## fabHA (3-oxoacyl-[acyl-carrier-protein] synthase 3), Roseburia intestinalis

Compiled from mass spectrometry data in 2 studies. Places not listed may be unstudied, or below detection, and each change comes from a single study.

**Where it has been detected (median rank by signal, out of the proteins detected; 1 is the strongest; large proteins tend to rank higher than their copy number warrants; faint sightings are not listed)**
cultured cells  no. 580 of 1600 (2 studies, 160 to 1000)

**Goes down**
duloxetine vs DMSO control, in Roseburia intestinalis cultures grown anaerobically in mGAM medium: 1.4-fold (n=3)
duloxetine plus isosteviol vs DMSO control, in Roseburia intestinalis cultures grown anaerobically in mGAM medium: 1.7-fold (n=3)